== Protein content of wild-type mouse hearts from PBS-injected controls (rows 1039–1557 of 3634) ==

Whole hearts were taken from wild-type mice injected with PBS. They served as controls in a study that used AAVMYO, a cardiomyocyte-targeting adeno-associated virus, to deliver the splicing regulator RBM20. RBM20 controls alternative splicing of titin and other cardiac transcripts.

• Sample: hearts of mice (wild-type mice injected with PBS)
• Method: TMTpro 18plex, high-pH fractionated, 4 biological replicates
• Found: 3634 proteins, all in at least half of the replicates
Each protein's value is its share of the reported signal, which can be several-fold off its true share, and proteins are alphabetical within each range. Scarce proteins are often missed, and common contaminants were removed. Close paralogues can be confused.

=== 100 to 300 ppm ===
• Abhd11
• Acin1
• Actr3
• Akt1
• Bzw1
• Cacnb2
• Ces1c
• Cfh
• Chchd6
• Clasp2
• Cox6a2
• Cpt1a
• Cul3
• Dhrs7
• Dnajc19
• Dstn
• Eef1b
• Eif2s1
• Eif3b
• Farsb
• Fundc2
• Gars1
• Gnpat
• Gyg1
• Hnrnpa1
• Hnrnph1
• Ipo7
• Itga1
• Lactb
• Mrc1
• Mrps27
• Mtdh
• Myef2
• Mylk
• Nucb1
• Pdk4
• Picalm
• Plpbp
• Pmpca
• Pnpla8
• Popdc2
• Ppp1ca
• Psma7
• Psmd14
• Ptcd3
• Pxdn
• Rab3gap2
• Rdh14
• Rpl12
• Rpl35a
• Rps14
• Sar1b
• Sec22b
• Skp1
• Slk
• Smtn
• Snx2
• Snx3
• Srrt
• Srsf7
• Tardbp
• Tha1
• Tmod3
• Ttc7b
• Twf2
• Usp14
• Vars1

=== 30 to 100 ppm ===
• Abcc9
• Abce1
• Abhd16a
• Ablim2
• Ace
• Aco1
• Acot7
• Acsf3
• Actbl2
• Actr2
• Adamtsl5
• Adck1
• Add1
• Adipoq
• Adrm1
• Ahnak2
• Aimp1
• Aimp2
• Akap12
• Akap6
• Akt2
• Aldh1b1
• Aldh1l2
• Aldh3a2
• Amacr
• Anp32a
• Anxa1
• Ap1g1
• Ap1m1
• Ap3b1
• Api5
• Arfgap2
• Arfgef2
• Arhgap1
• Arhgef7
• Armc1
• Arpc1a
• As3mt
• Aspn
• Asrgl1
• Atp1b3
• Atp6v1a
• Atp6v1c1
• Atxn10
• B2m
• Bag6
• Banf1
• Baz1b
• Bcap29
• Bclaf1
• Bcs1l
• Bgn
• Blvra
• Bnip1
• Btf3
• Ca2
• Cab39
• Cacybp
• Calu
• Capns1
• Capza1
• Cbr1
• Ccdc51
• Ccn2
• Cd34
• Cdc42
• Cdh5
• Cfl1
• Chd4
• Chmp4b
• Chp1
• Cisd2
• Ckb
• Clic4
• Clta
• Coa3
• Coa7
• Col1a2
• Comt
• Copg1
• Copg2
• Cops6
• Cops7a
• Cox14
• Cox7a2l
• Crip1
• Csde1
• Ctbp1
• Ctsb
• Cul2
• Cyb5a
• Cyb5b
• Cyb5r1
• Daam1
• Dap3
• Dctn3
• Ddt
• Ddx21
• Ddx6
• Dhrs1
• Dhrs7b
• Diablo
• Dkc1
• Dlg1
• Dmpk
• Dnajc3
• Dpysl3
• Drg2
• Dsc2
• Dync1i2
• Dync1li2
• E0CYV9 – Uncharacterized protein C4orf54 homolog
• Ears2
• Echdc3
• Ecsit
• Eif2s2
• Eif3d
• Eif3e
• Eif3f
• Eif3i
• Eif3m
• Eif4a3
• Eif4b
• Eif5a
• Eif5b
• Elavl1
• Elob
• Emd
• Erlin2
• Esam
• Faf1
• Fahd1
• Fam136a
• Farsa
• Fblim1
• Filip1
• Flad1
• Fmo2
• Fsd2
• Fus
• Fxr2
• G3bp1
• G3bp2
• Ganab
• Gdi1
• Ghitm
• Glrx5
• Gna11
• Gnao1
• Gng5
• Golga2
• Gpc1
• Gps1
• Gsk3b
• Gspt1
• Gsta4
• Gtf2i
• Guf1
• H1-1
• H2-L
• H2ac15
• H2bc26
• Hibadh
• Hint2
• Hint3
• Hip1
• Hmgcl
• Hmgn1
• Hnrnpa0
• Hnrnpdl
• Hnrnph3
• Hook3
• Hspa1b
• Hspa2
• Hspb6
• Htra2
• Ighm
• Igkc
• Iscu
• Itga2b
• Itgb3
• Itih1
• Itih4
• Itpa
• Ivns1abp
• Kank3
• Kars1
• Kgd4
• Khdrbs1
• Kpna1
• Lamp1
• Lars1
• Lars2
• Lbr
• Ldhd
• Lgals3
• Lnpk
• Lrrc39
• Lrrc59
• Lrrfip2
• Macroh2a2
• Map2k2
• Map2k4
• Map3k20
• Mapre1
• Mcam
• Mcat
• Mdp1
• Mecr
• Metap2
• Mff
• Mfge8
• Mgst3
• Mia2
• Mia3
• Mical3
• Mif
• Mlec
• Mlip
• Mmab
• Mpi
• Mri1
• Mrpl13
• Mrpl15
• Mrpl16
• Mrpl2
• Mrpl3
• Mrpl37
• Mrpl38
• Mrpl39
• Mrpl41
• Mrpl44
• Mrpl45
• Mrpl9
• Mrps12
• Mrps26
• Mrps30
• Mrps31
• Mrps5
• Mrps7
• Mrps9
• Msra
• Mt-Cyb
• Mtco1
• Mtfr1l
• Mthfd1
• Mtif2
• Mtnd4
• Mtres1
• Myh3
• Myl1
• Myo1b
• Myo6
• Napg
• Naxd
• Nckap1
• Ncln
• Ndufa11
• Ndufaf3
• Ndufb1
• Nedd4
• Nfu1
• Niban1
• Nop58
• Nqo1
• Nt5c3a
• Nt5dc3
• Nudt7
• Nup155
• Ogn
• Opa3
• Otub1
• Pak2
• Parva
• Pbxip1
• Pcbp2
• Pcm1
• Pcyox1
• Pcyt1a
• Pdlim1
• Pdlim4
• Pdp1
• Pdpr
• Pds5b
• Pecam1
• Pfkl
• Pgam1
• Pgd
• Pgls
• Pgrmc2
• Phka1
• Phkb
• Phldb1
• Phpt1
• Phyh
• Pls3
• Pmpcb
• Pnpt1
• Popdc1
• Ppa1
• Ppp1cb
• Ppp1r12c
• Ppp2ca
• Ppp2r2a
• Prkag1
• Prkca
• Prkcsh
• Prob1
• Prpf19
• Prpf6
• Prph
• Prune1
• Psip1
• Psma1
• Psma3
• Psma4
• Psma5
• Psma6
• Psmb5
• Psmd7
• Psme2
• Ptgr2
• Purb
• Rab11fip5
• Rab12
• Rab18
• Rab35
• Rab5a
• Rab8a
• Rad23b
• Ralb
• Rasip1
• Rbm14
• Rbm25
• Rdh13
• Rftn1
• Rhot1
• Rnf123
• Rpl14
• Rpl17
• Rpl34
• Rpl35
• Rpl37
• Rpl9
• Rps12
• Rps15
• Rps17
• Rps21
• Rps26
• Rps28
• Rps6ka3
• RTRAF
• Rufy1
• Ruvbl1
• Ruvbl2
• S100a13
• S100a6
• Sap18
• Scfd1
• Sec23a
• Sec23ip
• Sec24c
• Septin2
• Septin9
• Serpinb6b
• Serpinf2
• Sf3a1
• Sf3a3
• Sh3bgr
• Shmt2
• Skt
• Slc25a42
• Slc25a46
• Slc30a9
• Smim12
• Snap23
• Snrnp70
• Sntb2
• Snx5
• Spart
• Srp68
• Srp72
• Srpra
• Srrm2
• Srsf10
• Srsf3
• Ssb
• Ssbp1
• St13
• Stk24
• Stk39
• Stom
• Strn3
• Stx12
• Stxbp3
• Sugt1
• Supt16h
• Sync
• Syncrip
• Synm
• Taldo1
• Tbc1d4
• Tefm
• Tgfbi
• Timm13
• Timmdc1
• Tinagl1
• Tjp2
• Tkt
• Tmed7
• Tmed9
• Tmem38a
• Tmem65
• Tmod4
• Tmx4
• Tnpo1
• Tns2
• Tom1
• Tomm20
• Tomm22
• Tomm40
• Tomm5
• Top1
• Tpd52l2
• Trak1
• Trim28
• Trim55
• Trip10
• Tsfm
• Ttr
• Tubb1
• Tubb3
• Twf1
• Txn
• Txnl1
• Ube2k
• Ube2l3
• Ube2v1
• Ube3a
• Ubtf
• Ubxn4
• Ufl1
• Vat1
• Vldlr
• Vps13a
• Vps29
• Vtn
• Wfs1
• Xpo7
• Yars1
• Yme1l1
• Znf22